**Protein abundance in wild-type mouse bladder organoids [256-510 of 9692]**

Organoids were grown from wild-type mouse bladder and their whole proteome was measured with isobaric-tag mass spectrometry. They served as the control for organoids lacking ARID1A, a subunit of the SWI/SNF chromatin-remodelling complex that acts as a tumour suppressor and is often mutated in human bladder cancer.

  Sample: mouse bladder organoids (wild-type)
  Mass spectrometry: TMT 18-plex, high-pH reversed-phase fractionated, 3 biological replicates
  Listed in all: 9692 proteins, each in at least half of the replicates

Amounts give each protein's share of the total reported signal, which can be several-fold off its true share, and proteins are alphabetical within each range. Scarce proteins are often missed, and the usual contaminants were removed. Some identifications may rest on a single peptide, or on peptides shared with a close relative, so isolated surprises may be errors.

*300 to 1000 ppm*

| symbol | accession |
| --- | --- |
| Aacs | Q9D2R0 |
| Abce1 | P61222 |
| Abcf2 | Q99LE6 |
| Aco1 | P28271 |
| Actn4 | A0A1L1SV25 |
| Actr2 | P61161 |
| Actr3 | Q99JY9 |
| Afdn | E9Q9C3 |
| Ahcy | P50247 |
| Ahnak2 | A0A7N9VR94 |
| Akr1b8 | P45377 |
| Anxa7 | Q07076 |
| Anxa8 | O35640 |
| Ap2a1 | P17426 |
| Arhgdia | Q99PT1 |
| Arpc1b | Q9WV32 |
| Arpc2 | Q9CVB6 |
| Arpc4 | P59999 |
| Asl | Q91YI0 |
| Ass1 | P16460 |
| Atox1 | O08997 |
| Atp5c1 | Q8C2Q8 |
| Atp5pb | Q9CQQ7 |
| Atp5pd | Q9DCX2 |
| Atp5po | Q9DB20 |
| Bag3 | Q9JLV1 |
| Birc6 | S4R1L5 |
| Blmh | Q8R016 |
| Btf3 | Q64152 |
| Bub3 | A0A140LHA2 |
| Cacybp | Q9CXW3 |
| Cand1 | Q6ZQ38 |
| Cap1 | P40124 |
| Capg | Q99LB4 |
| Capn1 | O35350 |
| Cars1 | Q9ER72 |
| Cast | P51125 |
| Cd2ap | Q9JLQ0 |
| Cdc37 | Q61081 |
| Ces2g | E9PV38 |
| Ckap5 | A2AGT5 |
| Ckmt1 | P30275 |
| Cluh | A0A0R4J140 |
| Cnot1 | Q6ZQ08 |
| Copb1 | Q9JIF7 |
| Copb2 | O55029 |
| Cox4i1 | P19783 |
| Cox6c | Q9CPQ1 |
| Crybg1 | A0A0G2JG52 |
| Cse1l | Q9ERK4 |
| Ctnnb1 | Q02248 |
| Ctsd | P18242 |
| Cttn | Q60598 |
| Cyb5r3 | Q9DCN2 |
| Cycs | P62897 |
| Dars1 | Q922B2 |
| Dctn1 | E9Q586 |
| Ddb1 | Q3U1J4 |
| Ddx1 | Q91VR5 |
| Ddx21 | Q9JIK5 |
| Ddx46 | Q569Z5 |
| Dhx15 | O35286 |
| Diaph1 | E9PV41 |
| Dld | O08749 |
| Dnm2 | Q3TCR7 |
| Dnmt1 | P13864 |
| Dync1li1 | Q8R1Q8 |
| Eea1 | Q8BL66 |
| Eef1b | O70251 |
| Ehd1 | Q9WVK4 |
| Eif2s1 | Q6ZWX6 |
| Eif2s2 | Q99L45 |
| Eif3b | Q8JZQ9 |
| Eif3c | Q8R1B4 |
| Eif3e | P60229 |
| Eif3f | Q9DCH4 |
| Eif3h | Q91WK2 |
| Eif3i | Q9QZD9 |
| Eif4b | Q8BGD9 |
| Eif4g2 | G3XA17 |
| Eif5a2 | Q8BGY2 |
| Eif5b | Q05D44 |
| Epb41l2 | Q80UE5 |
| Evpl | Q9D952 |
| Fdps | Q920E5 |
| Fh | P97807 |
| Fscn1 | Q61553 |
| Ganab | Q8BHN3 |
| Gfpt1 | P47856 |
| Glod4 | Q9CPV4 |
| Glrx3 | Q9CQM9 |
| Glud1 | P26443 |
| Gm20431 | E9PY39 |
| Gpd2 | Q64521 |
| Grpel1 | Q99LP6 |
| Gspt1 | Q8R050 |
| Gsta1 | P13745 |
| Gtf2i | Q3UHU8 |
| Hadhb | Q99JY0 |
| Hk1 | G3UVV4 |
| Hk2 | O08528 |
| Hnrnpd | Q60668 |
| Hnrnpf | Q9Z2X1 |
| Hspa4l | P48722 |
| Ide | Q8CGB9 |
| Idh2 | P54071 |
| Idh3a | A0A1L1STE6 |
| Impdh2 | P24547 |
| Itga6 | Q61739 |
| Itpr3 | P70227 |
| Ivl | G3X9D9 |
| Kars | Q8R2P8 |
| Khsrp | Q3U0V1 |
| Kpnb1 | P70168 |
| Krt19 | P19001 |
| Larp1 | Z4YJT3 |
| Lars1 | Q8BMJ2 |
| Lgals3 | P16110 |
| Lima1 | Q9ERG0 |
| Lmnb1 | P14733 |
| Lrba | E9Q3Y4 |
| Lrrfip1 | Q3UZ39 |
| Lta4h | P24527 |
| Mapre1 | Q61166 |
| Mars1 | Q68FL6 |
| Mat2a | Q3THS6 |
| Mcm3 | P25206 |
| Mdn1 | A2ANY6 |
| Mia3 | A0A0R4J2D3 |
| Mlec | Q6ZQI3 |
| Mthfd1l | Q3V3R1 |
| Mvp | E9Q3X0 |
| Myh14 | Q6URW6 |
| Myl12a | Q6ZWQ9 |
| Myo18a | Q9JMH9 |
| Myo1b | P46735 |
| Nap1l1 | Q8BSH9 |
| Nars | A0A498WGK2 |
| Nedd4 | P46935 |
| Nid1 | P10493 |
| Nomo1 | Q6GQT9 |
| Nono | Q99K48 |
| Nqo1 | Q64669 |
| Nsfl1c | Q9CZ44 |
| Nsun2 | Q1HFZ0 |
| Nudc | O35685 |
| Ogdh | Q60597 |
| Pdia6 | Q3TML0 |
| Pdlim1 | O70400 |
| Pdlim5 | Q8CI51 |
| Pfkl | P12382 |
| Pfkp | Q8C605 |
| Pgm1 | Q9D0F9 |
| Phgdh | Q61753 |
| Pitrm1 | Q8K411 |
| Pkp3 | Q9QY23 |
| Ppa1 | Q9D819 |
| Ppib | P24369 |
| Ppid | Q9CR16 |
| Prdx2 | Q61171 |
| Prdx6 | Q6GT24 |
| Prpf8 | Q99PV0 |
| Psma1 | Q9R1P4 |
| Psma3 | O70435 |
| Psma5 | Q9Z2U1 |
| Psma6 | Q9QUM9 |
| Psmb5 | O55234 |
| Psmc2 | P46471 |
| Psmc3 | O88685 |
| Psmc4 | P54775 |
| Psmc5 | P62196 |
| Psmd1 | Q3TXS7 |
| Psmd11 | Q8BG32 |
| Psmd12 | Q9D8W5 |
| Psmd13 | Q9WVJ2 |
| Psmd14 | O35593 |
| Psmd3 | P14685 |
| Psmd6 | Q99JI4 |
| Ptbp1 | P17225 |
| Rab10 | P61027 |
| Rad23b | P54728 |
| Rars1 | Q9D0I9 |
| Rnf213 | E9Q555 |
| Rock1 | P70335 |
| Rpl11 | Q9CXW4 |
| Rpl17 | Q9CPR4 |
| Rpl19 | P84099 |
| Rpl22l1 | Q9D7S7 |
| Rpl23 | P62830 |
| Rpl26 | B1ARA3 |
| Rpl28 | P41105 |
| Rpl32 | P62911 |
| Rpl34 | Q9D1R9 |
| Rpl35 | Q6ZWV7 |
| Rpl35a | O55142 |
| Rpl37a | P61514 |
| Rpl7a | P12970 |
| Rpl8 | P62918 |
| Rpl9 | P51410 |
| Rpn2 | Q9DBG6 |
| Rps15a | P62245 |
| Rps16 | P14131 |
| Rps17 | P63276 |
| Rps24 | P62849 |
| Rps5 | P97461 |
| Rps6ka3 | P18654 |
| Sdhb | Q9CQA3 |
| Sec24c | G3X972 |
| Sec31a | Q3UPL0 |
| Septin11 | Q8C1B7 |
| Septin7 | E9Q1G8 |
| Septin9 | Q80UG5 |
| Set | Q9EQU5 |
| Sf3a1 | Q8K4Z5 |
| Sf3b1 | G5E866 |
| Sf3b2 | Q3UJB0 |
| Sf3b3 | Q921M3 |
| Sfpq | Q8VIJ6 |
| Slc25a24 | Q8BMD8 |
| Slc3a2 | P10852 |
| Slk | O54988 |
| Smarca5 | Q91ZW3 |
| Smc1a | Q9CU62 |
| Smc3 | Q9CW03 |
| Sncg | Q9Z0F7 |
| Srsf1 | H7BX95 |
| Ssb | P32067 |
| Syncrip | Q7TMK9 |
| Tardbp | Q921F2 |
| Tars1 | Q9D0R2 |
| Tcerg1 | Q8CGF7 |
| Thop1 | A0A0R4IZY0 |
| Thrap3 | Q569Z6 |
| Tjp1 | P39447 |
| Tjp2 | A0A3B2WCN9 |
| Tnks1bp1 | P58871 |
| Tomm70 | Q9CZW5 |
| Tpm3-rs7 | D3Z2H9 |
| Trap1 | Q9CQN1 |
| Trim28 | Q62318 |
| Trim29 | Q8R2Q0 |
| Tubb5 | P99024 |
| Txnrd1 | Q9JMH6 |
| Uba6 | Q8C7R4 |
| Ube2n | P61089 |
| Uggt1 | Q6P5E4 |
| Upf1 | Q9EPU0 |
| Uqcrc1 | Q9CZ13 |
| Usp5 | P56399 |
| Usp9x | Q4FE56 |
| Utrn | E9Q6R7 |
| Vdac1 | Q60932 |
| Wdr1 | O88342 |
| Xpo1 | Q6P5F9 |
| Ybx1 | P62960 |